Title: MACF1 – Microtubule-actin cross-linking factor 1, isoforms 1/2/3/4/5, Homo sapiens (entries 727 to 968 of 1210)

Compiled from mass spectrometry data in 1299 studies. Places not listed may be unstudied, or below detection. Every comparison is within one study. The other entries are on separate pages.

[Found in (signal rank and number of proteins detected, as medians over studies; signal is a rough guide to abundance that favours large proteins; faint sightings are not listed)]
* bone marrow; #2200 of 3800 (2 studies, 1100 to 3300)
* HK-2 cells; #2400 of 4600 (2 studies, 2200 to 2600)
* colon goblet cells; #3000 of 6800 (1 study)
* MCF7-TR cells; #2000 of 3100 (1 study)
* brown adipocytes; #2000 of 3100 (1 study)
* pluripotent stem cells; #2700 of 5600 (1 study)
* microglia; #3200 of 7200 (1 study)
* Merkel cell carcinoma xenograft tumor (Homo sapiens with Mus musculus); #3900 of 11000 (1 study)
* endometrium; #2400 of 4000 (1 study)
* HEK293A cells; #2500 of 4400 (1 study)
* NCI-H838 cells; #2100 of 3100 (1 study)
* HGEK-16 gingival keratinocytes (Homo sapiens with Aggregatibacter aphrophilus); #2200 of 3300 (1 study)
* HGEK-16 gingival keratinocytes (Homo sapiens with Aggregatibacter actinomycetemcomitans); #2200 of 3300 (1 study)
* HGEK-16 gingival keratinocytes; #2100 of 3100 (1 study)
* transplanted colon organoids; #2600 of 4700 (1 study)
* intestinal organoid monolayers (Homo sapiens with microbial community); #3100 of 6300 (1 study)
* OMM2.5 cells; #2300 of 3400 (1 study)
* temporal artery; #2500 of 4200 (1 study)
* mature monocyte-derived dendritic cells; #2500 of 3800 (1 study)
* ML-2 cells; #3100 of 5800 (1 study)
* BeWo b30 cells; #2600 of 4000 (1 study)
* intermediate monocytes; #2700 of 4100 (1 study)
* BE(2)-C cells; #3700 of 7400 (1 study)
* monocyte-derived mature dendritic cells (Homo sapiens with Human alphaherpesvirus 1); #2700 of 3900 (1 study)
* MOLT-4 cells; #3500 of 6100 (1 study)
* NIH:OVCAR-3 cells; #3100 of 4900 (1 study)
* carotid atherosclerotic plaque; #3000 of 4400 (1 study)
* OVSAHO cells; #3300 of 5000 (1 study)
* SK-N-BE(2)-C cells; #3300 of 4700 (1 study)
* NT2-D1 cells; #3400 of 5000 (1 study)

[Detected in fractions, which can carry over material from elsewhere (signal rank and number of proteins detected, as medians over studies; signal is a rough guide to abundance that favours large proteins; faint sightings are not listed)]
* H522 cells, culture medium; #2 of 1300 (1 study)
* fibroblasts, organelles (Homo sapiens with Murine respirovirus); #18 of 6700 (1 study)
* fibroblasts, organelles; #20 of 6700 (1 study)
* fibroblasts, nucleus (Homo sapiens with Murine respirovirus); #29 of 6600 (1 study)
* fibroblasts, nucleus; #29 of 6600 (1 study)
* cerebral cortex, synaptoneurosomes; #42 of 5400 (1 study)
* PC-3 cells, membranes; #48 of 4600 (1 study)
* Huh7 cells, cytoplasm; #56 of 5700 (1 study)
* fibroblasts, cytosol; #61 of 6100 (1 study)
* MDA-MB-231 cells, sheddome supernatant; #37 of 2100 (1 study)
* fibroblasts, cytosol (Homo sapiens with Murine respirovirus); #63 of 5900 (1 study)
* Huh7 cells, nucleus; #63 of 4200 (1 study)
* HBEC34-KT cells, culture medium; #88 of 5000 (1 study)
* fetal cortex cerebroids, insoluble extracellular matrix fraction; #65 of 2500 (1 study)
* retinal pigment epithelium, mitochondria-enriched fraction; #100 of 4100 (1 study)
* spinal cord, synaptoneurosomes; #120 of 5500 (1 study)
* keratinocytes, integrin adhesion complexes; #66 of 1500 (1 study)
* K562 cells, NP-40-soluble fraction; #130 of 5400 (1 study)
* H1703 cells, culture medium; #61 of 1100 (1 study)
* RPE1 cells, chromatin; #140 of 4600 (1 study)
* cancer-associated fibroblasts, culture medium; #140 of 4100 (1 study)
* PANC-1 cells, culture medium; #120 of 2200 (2 studies, 97 to 130)
* colorectal cancer cell lines, culture medium; #160 of 4100 (1 study)
* lung cancer cell lines, culture medium; #170 of 4100 (1 study)
* HPDE cells, culture medium; #120 of 2000 (1 study)
* metastatic melanoma tissue, extracellular vesicles; #210 of 6000 (1 study)
* HNSCC cell lines, culture medium; #160 of 3000 (1 study)
* trophectoderm stem cells, nanovesicles; #130 of 2100 (1 study)
* pancreatic cancer cell lines, culture medium; #200 of 4100 (1 study)
* angular gyrus, sarkosyl-insoluble fraction; #290 of 7500 (1 study)
* OVCAR-8 cells, cell surface; #130 of 1300 (1 study)
* SW1573 cells, culture medium; #110 of 970 (1 study)
* iPSC-derived cortical neurons, insoluble fraction; #200 of 3200 (1 study)
* RPE1 cells, DNA-protein cross-links; #180 of 2200 (1 study)
* iPSC-derived astrocytes, extracellular vesicles; #230 of 3600 (1 study)
* frontal cortex, extracellular matrix; #120 of 900 (1 study)
* iPSC-derived astrocytes, extracellular vesicles (Homo sapiens with JC polyomavirus); #240 of 3600 (1 study)
* plasma cells, cell surface; #240 of 3500 (1 study)
* cerebral cortex, microvessels; #320 of 6100 (1 study)
* pancreatic stellate cells, cell surface; #180 of 1800 (1 study)
* retina, lysis buffer extract; #280 of 4400 (1 study)
* fetal cortex cerebroids, soluble ECM fraction; #230 of 2800 (1 study)
* MCF-7 cells, extracellular vesicles; #190 of 2000 (1 study)
* MDA-MB-231 cells, culture medium; #240 of 2800 (2 studies, 180 to 290)
* subventricular zone, extracellular matrix; #120 of 700 (1 study)
* PC-3 cells, extracellular vesicles; #310 of 3600 (1 study)
* adipocytes, culture medium; #220 of 1600 (1 study)
* K562 cells, lysosomal insoluble fraction; #340 of 3600 (1 study)
* trophectoderm stem cells, extracellular vesicles; #280 of 2300 (1 study)
* myoblasts, membranes; #350 of 3000 (1 study)
* fetal cortex cerebroids, cellular CHAPS-soluble fraction; #340 of 2700 (1 study)
* HUVEC, culture medium; #370 of 3100 (1 study)
* iPSC-derived cardiac fibroblast matrix, decellularized extracellular matrix; #520 of 5700 (1 study)
* iPSC-derived astrocytes, culture medium; #390 of 3100 (1 study)
* HEK293 cells, mitochondria; #400 of 3100 (4 studies, 350 to 1400)
* H69AR cells, membranes; #200 of 830 (1 study)
* MIA PaCa-2 cells, culture medium; #360 of 2600 (1 study)
* trophectoderm stem cells, cell surface; #230 of 1000 (1 study)
* PANC-1 cells, extracellular vesicles; #370 of 2500 (1 study)
* glioblastoma cells, culture medium; #360 of 2300 (1 study)
* A549 cells, early endosomes (Homo sapiens with Influenza A virus); #660 of 7400 (1 study)
* K562 cells, lysosomes; #470 of 3700 (1 study)
* U2OS cells, microtubule-enriched residue; #430 of 2800 (1 study)
* brain microvascular endothelial cells, extracellular vesicles; #440 of 2900 (1 study)
* H1299 cells, nuclear inclusions; #490 of 3300 (1 study)
* NCI-H358 cells in decellularized lung scaffold, extracellular matrix extract (Homo sapiens with Rattus norvegicus); #460 of 3000 (1 study)
* glioblastoma cells, mitochondria-associated membranes; #760 of 7500 (1 study)
* HEK293 cells, chromatin; #600 of 4500 (1 study)
* white matter, extracellular vesicles; #530 of 3500 (1 study)
* Jurkat cells, extracellular vesicles; #590 of 4100 (2 studies, 470 to 700)
* MDA-MB-468 cells, culture medium; #460 of 2400 (1 study)
* Man-13 embryonic stem cells, culture medium; #460 of 2300 (1 study)
* PNT2 cells, membranes; #530 of 3000 (1 study)
* HEK293T cells, extracellular vesicles; #630 of 4200 (1 study)
* fibroblasts, culture medium; #360 of 1300 (1 study)
* HAP1 cells, nucleus; #450 of 2100 (1 study)
* 3D bone model, culture medium; #480 of 2300 (1 study)
* bronchial epithelial cells, mucus; #640 of 4000 (1 study)
* SW480 cells, extracellular vesicles; #460 of 2000 (1 study)
* MRC-5 cells, membranes; #440 of 1800 (2 studies, 240 to 640)
* HCT116 cells, nucleus; #610 of 3500 (2 studies, 380 to 850)
* pancreatic cancer cell lines, cell surface; #620 of 3600 (1 study)
* brain, sarkosyl-insoluble fraction; #530 of 2500 (1 study)
* LS1034 cells, culture medium; #800 of 5700 (1 study)
* nasal epithelial cells, mucus; #680 of 4000 (1 study)
* HF-TERT fibroblasts, cell surface (Homo sapiens with human cytomegalovirus); #450 of 1700 (1 study)
* KBM-7 cells, chromatin; #630 of 3200 (1 study)
* HEK293 cells, soluble fraction; #740 of 4300 (1 study)
* angular gyrus, Sarkosyl-soluble fraction; #740 of 4000 (1 study)
* pancreatic stellate cells, culture medium; #540 of 2100 (1 study)
* keratinocytes, culture medium; #480 of 1600 (1 study)
* dental pulp stem cells, culture medium; #560 of 2300 (1 study)
* HEK293T cells, microsomes; #970 of 6400 (1 study)
* stem cells from human exfoliated deciduous teeth, culture medium; #570 of 2100 (1 study)
* LNCaP cells, extracellular vesicles; #770 of 3800 (1 study)
* KOPN-8 cells, cell surface; #600 of 2100 (1 study)
* HEK293 cells, culture medium; #660 of 2500 (1 study)
* pancreatic cancer cell lines, nucleus; #700 of 2800 (1 study)
* adipocytes, mitochondria; #590 of 2000 (1 study)
* MDS-L cells, nucleus; #660 of 2400 (1 study)
* RPMI 8226 cells, cell surface; #800 of 3400 (1 study)
* HEK293T cells, FUS droplets; #670 of 2400 (1 study)
* SW480 cells, culture medium; #650 of 2200 (1 study)
* L363 cells, cell surface; #770 of 3000 (1 study)
* K562 cells, mitochondria; #810 of 3100 (1 study)
* Expi293F cells, extracellular vesicles; #800 of 2900 (1 study)
* A549 cells, late endosomes (Homo sapiens with Influenza A virus); #1300 of 7200 (1 study)
* kidney organoids, cellular fraction; #1000 of 4100 (1 study)
* liver, low-speed pellet; #960 of 3600 (1 study)
* vascular smooth muscle cells, extracellular vesicles; #1000 of 3900 (1 study)
* IMR-90 cells, insoluble fraction; #1400 of 7300 (1 study)
* HEK293F cells, nucleus; #1300 of 5100 (1 study)
* hippocampus, lysis buffer extract; #1300 of 4300 (1 study)
* engineered vascular tissue, ECM-enriched extract (guanidine); #1800 of 7800 (1 study)
* foreskin fibroblasts, cytoplasm; #1500 of 5900 (1 study)
* BLaER1 cells, chromatin; #1400 of 4800 (1 study)
* retina, RIPA buffer extract; #1400 of 4600 (1 study)
* engineered vascular tissue, soluble extract; #2100 of 8100 (1 study)

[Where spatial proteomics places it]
* cytosol, including cytoskeleton; HCC827 cells, NCI-H322 cells
* nucleus; CFBE41o- cells

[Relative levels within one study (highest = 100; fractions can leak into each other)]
* biliary tract cancer cell lines 100, pleura cancer cell lines 86, kidney cancer cell lines 80, thyroid cancer cells 79, down to autonomic ganglia cancer cell lines 31
* hCMEC/D3 cells plasma membrane 100, hCMEC/D3 cells crude membranes 66, HBMEC/ciB cells plasma membrane 63, HBMEC/ciB cells crude membranes 39
* HCC1569 cells 100, HCC70 cells 93, BT-549 cells 78, HCC1187 cells 69, down to SK-BR-3 cells 42
* BT-20 cells 100, HCC38 cells 92, HCC1143 cells 91, CAL-51 cells 74, down to T47D cells 35
* BT-549 cells 100, MDA-MB-468 cells 70, MDA-MB-231 cells 69, HCC1937 cells 58, down to MDA-MB-453 cells 39
* neural progenitor cells 100, cortical neurons 86, induced pluripotent stem cells 36
* hepatic stellate cells 100, liver sinusoidal endothelial cells 84, hepatocytes 32, Kupffer cells 31
* induced pluripotent stem cells 100, RKO cells 61, HT-29 cells 37
* ECRF24 cells 100, ACHN cells 94, A-498 cells 75, Caki-1 cells 39, down to Caki-2 cells 35
* KOPN-8 cells cell surface 100, SEM cells cell surface 79, BEL-1 cells cell surface 71, EBV B lymphoblastoid cells cell surface 60, down to BV-173 cells cell surface 42
* SET-2 cells 100, RS4;11 cells 76, SD-1 cells 74, UT-7 cells 66, down to ML-2 cells 3
* NALL-1 cells 100, Kasumi-9 cells 62, P30-OHKUBO cells 62, Kasumi-2 cells 60, down to MOLT-4 cells 8
* TT cells 100, SU.86.86 cells 58, COR-L24 cells 51, KYSE-270 cells 26
* 2102Ep cells 100, embryonic stem cells 44, foreskin fibroblasts 24
* CAL-33 cells 100, SK-N-AS cells 71, Jurkat cells 44, HEK293T cells 36
* RPE1 cells 100, U2OS cells 50, HCT116 cells 35, HEK293T cells 27
* HLE cells 100, HLF cells 99, SNU-387 cells 56, HuH-6 cells 36, down to HuH-1 cells 14
* BLM cells 100, LPS141 cells 89, MCF7 cells 86, NCI-H2030 cells 78, down to A431 cells 38
* PANC-1 cells 100, HPAC cells 59, SW1990 cells 36, Panc 10.05 cells 29, down to AsPC-1 cells 17
* GAMG cells 100, K562 cells 57, U2OS cells 52, A549 cells 43, down to LNCaP cells 18
* HLE cells 100, HLF cells 99, SNU-387 cells 56, Huh-6 cells 37, down to HuH-1 cells 14
* NCI-H23 cells culture medium 100, NCI-H1975 cells culture medium 47, NCI-H1437 cells culture medium 41
* GIN31 cells 100, GIN8 cells 65, astrocytes 65, GIN28 cells 49
* PANC-1 cells 100, PANC-1 and stellate cell co-culture 94, pancreatic stellate cells 14
* PANC-1 and stellate cell co-culture 100, PANC-1 cells 93, pancreatic stellate cells 11
* KURAMOCHI cells 100, JHOC-5 cells 94, ES-2 cells 66, SK-OV-3 cells 63, down to OVSAHO cells 26
* MDA-MB-231 cells 100, MCF10A cells 49, BT-549 cells 25
* fractions of HEK293T cells: whole 100, microsomes 73, REEP5-positive ER membrane vesicles 48

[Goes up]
* human cerebral organoids derived from stem cells; day 70 vs day 0 of differentiation: 1.4-fold (n=4)
* human cerebral organoids derived from stem cells; day 120 vs day 0 of differentiation: 1.4-fold (n=4)
* colorectal adenocarcinoma tissue of colorectal cancer patients vs colonic mucosa of colorectal cancer patients; colorectal adenocarcinoma vs matched benign colonic mucosa: 2-fold (n=15)
* human HAP1 cells; NUP58 hypomorphic mutant clones vs empty vector control, both early passage: 1.4-fold (n=3)
* human HCC827 lung adenocarcinoma cells; gefitinib-resistant HCC827/GR vs parental HCC827: 2-fold (n=3)
* immature hepatocytes (day 16 of differentiation) derived from human embryonic stem cells; HNF4A DNA-binding domain deletion vs wild type, at day 16: 1.6-fold (n=4)
* human embryonic stem cell-derived skeletal muscle myotubes (GENEA016 line) differentiated in culture; testosterone, follistatin and myokine cocktail combined vs untreated: 1.5-fold (n=3)
* H9 human embryonic stem cells differentiating into induced neurons by NGN2 induction; day 1 vs day 0 of neuronal differentiation: 1.4-fold (n=2)
* H9 human embryonic stem cells differentiating into induced neurons by NGN2 induction; day 2 vs day 0 of neuronal differentiation: 1.6-fold (n=2)
* H9 human embryonic stem cells differentiating into induced neurons by NGN2 induction; day 4 vs day 0 of neuronal differentiation: 1.8-fold (n=2)
* H9 human embryonic stem cells differentiating into induced neurons by NGN2 induction; day 6 vs day 0 of neuronal differentiation: 1.5-fold (n=2); this study has 3 more such comparisons
* human iPSC-derived NGN2-induced glial-free excitatory neurons (igNeurons) differentiated from iPSCs; 9 days of differentiation vs undifferentiated iPSCs: 2.2-fold (n=3)
* human iPSC-derived NGN2-induced glial-free excitatory neurons (igNeurons) differentiated from iPSCs; day 40 neurons vs undifferentiated iPSCs: 1.6-fold (n=3)
* human induced pluripotent stem cells 201B7 vs human dermal fibroblasts HDF1388 in culture; iPSC 201B7 vs parental dermal fibroblasts: 2.1-fold (n=3)
* human iPSC-derived cardiomyocytes; day 60 vs day 5 of maturation, wild type: 3.7-fold (n=3)
* human iPSC-derived cardiomyocytes; day 60 vs day 5 of maturation, cTnC D65A mutant: 2.6-fold (n=3)
* macrophages differentiated from human induced pluripotent stem cells; IFNγ plus LPS (48 h) vs untreated: 2.2-fold (n=3)
* macrophages differentiated from human induced pluripotent stem cells; IFNγ plus LPS vs IL-4 (48 h): 2-fold (n=3)
* human NGN3-inducible iPSC-derived neurons (NGN3m line) differentiated in culture; day 3 vs day 0 of doxycycline-induced NGN3 differentiation: 2-fold (n=3)
* human NGN3-inducible iPSC-derived neurons (NGN3m line) differentiated in culture; day 5 vs day 0 of doxycycline-induced NGN3 differentiation: 3.2-fold (n=3)
* human NGN3-inducible iPSC-derived neurons (NGN3m line) differentiated in culture; day 5 vs day 3 of doxycycline-induced NGN3 differentiation: 1.5-fold (n=3)
* human Ff-I01 iPSCs differentiated into hepatocyte-like cells in 2D culture; day 17 of differentiation vs day 0 iPSCs: 1.5-fold (n=2)
* human K029A melanoma cells; chronic BRAF-inhibitor resistant vs parental, both DMSO-treated: 1.4-fold (n=3)
* immortalized human KM155C25 skeletal muscle satellite cells; differentiation day 2 (48 h) vs proliferating myoblasts (day -1): 1.5-fold (n=3)
* immortalized human KM155C25 skeletal muscle satellite cells; differentiation day 3 (72 h) vs proliferating myoblasts (day -1): 1.8-fold (n=3)
* immortalized human KM155C25 skeletal muscle satellite cells; differentiation day 4 (96 h) vs proliferating myoblasts (day -1): 1.9-fold (n=3)
* RIPA-soluble protein fraction of human liver tissue; severe alcohol-related hepatitis vs healthy liver: 1.8-fold (n=11)
* human LUHMES cells differentiated towards neurons in culture; day 15 of differentiation vs day 0, wild type: 2.6-fold (n=3)
* membrane proteins from human lung adenocarcinoma cell lines; CL1-5 cell line vs CL1-0 cell line: 11-fold (n=3)
* monocyte-derived myeloid cells from healthy human blood donors vs monocytes from healthy human blood donors; M1 macrophages vs monocytes: 10-fold (n=3)
* monocyte-derived myeloid cells from healthy human blood donors vs monocytes from healthy human blood donors; M2 macrophages vs monocytes: 7.6-fold (n=3)
* human MCF7 breast cancer cells; long-term estrogen-deprived (LTED) vs parental, both serum-starved and unstimulated: 2.5-fold (n=3)
* human MCF7 breast cancer cells; long-term estrogen-deprived (LTED) cells in their own estrogen-free medium vs parental cells in normal medium: 1.8-fold (n=3)
* human MCF7 breast cancer cells; long-term estrogen deprivation vs parental regular medium: 1.8-fold (n=3)
* human MDA-MB-231 breast cancer cells; palbociclib (7 days) vs DMSO, in serum-containing medium: 1.4-fold (n=2)
* human MDA-MB-231 breast cancer cells; palbociclib (7 days) vs DMSO, serum-free medium for the last 24 h: 1.3-fold (n=3)
* human MDA-MB-231 breast cancer cells vs human MCF-10A breast epithelial cells; MDA-MB-231 triple-negative breast cancer cells vs non-tumorigenic MCF-10A cells: 2.1-fold (n=9)
* human MO3.13 oligodendroglial cell line; PMA (96 h) vs untreated: 2.3-fold (n=3)
* human MO3.13 oligodendroglial cell line; PMA vs untreated: 2.1-fold (n=3)
* primary human myotubes differentiated in culture from skeletal muscle myoblasts in serum-free medium; day 10 vs day 1 of differentiation, without IGF1: 1.9-fold (n=4)
* primary human myotubes differentiated in culture from skeletal muscle myoblasts in serum-free medium; day 10 vs day 1 of differentiation, with IGF1: 1.6-fold (n=4)
* neural progenitor cells differentiated from human induced pluripotent stem cells vs human induced pluripotent stem cells; neural progenitor cells vs pluripotent stem cells: 2.8-fold (n=6)
* human OCI-Ly18 diffuse large B cell lymphoma cells; EZH2 inhibitor vs DMSO: 2.1-fold (n=4)
* formalin-fixed paraffin-embedded pancreas tissue from people; acinar cell carcinoma vs normal: 1.9-fold (n=9)
* formalin-fixed paraffin-embedded pancreas tissue from people; pancreatoblastoma vs normal: 2.7-fold (n=9)
* formalin-fixed paraffin-embedded pancreas tissue from people; pancreatic ductal adenocarcinoma vs normal: 3.6-fold (n=9)
* human PaTu-8902 pancreatic cancer cells; 5 uM brequinar (7 days) vs DMSO: 1.4-fold (n=3)
* human induced pluripotent stem cell-derived retinal pigment epithelium monolayers; 48 h after enzymatic dissociation vs undissociated monolayer: 1.5-fold (n=3)
* full-thickness skin biopsies from leg wounds of healthy older adults; 2 days after wounding vs 1 day after wounding: 1.5-fold (n=14)
* full-thickness skin biopsies from leg wounds of healthy older adults; 7 days after wounding vs 1 day after wounding: 1.6-fold (n=14)
* culture supernatant of human THP-1 cells; TNF plus cycloheximide (24 h) vs before treatment: 5.3-fold (n=4)
* culture supernatant of human U937 cells; TNF plus Smac mimetic (7 h) vs untreated: 5.9-fold (n=4)
* culture supernatant of human U937 cells; TNF plus Smac mimetic plus IDN-6556 (7 h) vs untreated: 4.5-fold (n=4)
* human WI-38 fibroblast cells; aging vs control: 2.1-fold

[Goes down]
* human 22Rv1 prostate cancer cells vs human RWPE-1 benign prostate epithelial cells; 22Rv1 prostate cancer cells vs benign RWPE-1 cells, both in MEM: 1.7-fold (n=3)
* human A375 melanoma cells; 6-thioguanine vs untreated, in parental cells: 2.1-fold (n=3, technical repeats)
* human BT-549 breast cancer cells vs human MCF-10A breast epithelial cells; BT-549 triple-negative breast cancer cells vs non-tumorigenic MCF-10A cells: 1.9-fold (n=9)
* human neocortex-derived neuroepithelial stem cell cultures; 30 days of differentiation vs undifferentiated stem cells: 1.9-fold (n=3)
* human neocortex-derived neuroepithelial stem cell cultures; 120 days of differentiation vs undifferentiated stem cells: 1.6-fold (n=2)
* esophageal epithelial biopsies from adults; eosinophilic esophagitis vs healthy control: 1.7-fold (n=10)
* human HCT116 colorectal cancer cells; BRG1 knockout after 8 months vs early time point: 1.3-fold (n=2)
* human HEK293T cells; cysteine-free medium vs complete medium (24 h): 1.7-fold (n=4)
* human KOLF2.1J iPSCs differentiated into neurons in culture; day 21 of neuronal differentiation vs undifferentiated iPSCs: 3.6-fold (n=5)
* human KOLF2.1J iPSCs differentiated into neurons in culture; day 28 of neuronal differentiation vs undifferentiated iPSCs: 2.3-fold (n=5)